**Ube2j1 – Ubiquitin-conjugating enzyme E2, J1 in Rattus norvegicus [A0A096MKH4]**

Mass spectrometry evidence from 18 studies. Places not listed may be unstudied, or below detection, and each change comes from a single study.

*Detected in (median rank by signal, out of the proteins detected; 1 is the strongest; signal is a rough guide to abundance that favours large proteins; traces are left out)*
- cultured neuronal cells	#2300 of 6300 (1 study)
- spermatids	#2100 of 4200 (1 study)
- medial prefrontal cortex	#2400 of 4500 (1 study)
- bone marrow mesenchymal stromal cells	#3100 of 7300 (1 study)
- Sertoli cells	#2600 of 4400 (1 study)
- spermatocytes	#2600 of 4300 (1 study)
- NR8383 cells	#3100 of 6000 (1 study)
- hippocampus	#4200 of 8000 (3 studies, 3200 to 5200)
- INS-1E cells	#4900 of 10000 (1 study)
- testis	#3700 of 5600 (1 study)
- neurointermediate lobe of pituitary	#4300 of 7400 (2 studies, 4300 to 4400)
- kidney tubules	#4000 of 5900 (1 study)
- glomerulus	#4100 of 6200 (1 study)
- kidney	#4700 of 7600 (2 studies, 4000 to 5400)

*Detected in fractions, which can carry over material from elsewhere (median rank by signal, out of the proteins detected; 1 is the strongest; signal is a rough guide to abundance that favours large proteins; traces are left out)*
- L6 myoblasts, membranes	#1500 of 6200 (1 study)

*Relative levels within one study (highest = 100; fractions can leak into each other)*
- fractions of INS-1E cells: membranes 100, whole 49, nucleus 23, cytoplasm 6

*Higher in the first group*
- Tbx18 transduction vs GFP transduction — neonatal rat ventricular myocytes in culture — 1.4x (n=5)

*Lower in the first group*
- 3 days of differentiation vs undifferentiated myoblasts — membrane-enriched fraction of rat L6 myoblast cell line differentiated into myotubes — 1.5x (n=3)
- 7-day myotubes vs undifferentiated myoblasts — membrane-enriched fraction of rat L6 myoblast cell line differentiated into myotubes — 2.3x (n=3)

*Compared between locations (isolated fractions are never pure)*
- cytoplasm vs total lysate — Rattus norvegicus INS-1E cells — 12x lower (n=3)
- membrane fraction vs total lysate — Rattus norvegicus INS-1E cells — 1.6x higher (n=3)
- nucleus vs total lysate — Rattus norvegicus INS-1E cells — 2.2x lower (n=3)

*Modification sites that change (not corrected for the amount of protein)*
- S40 phosphorylation (A0A096MJH0): hyperosmotic stress vs untreated — differentiated rat L6 myotubes — 1.9x lower (n=3)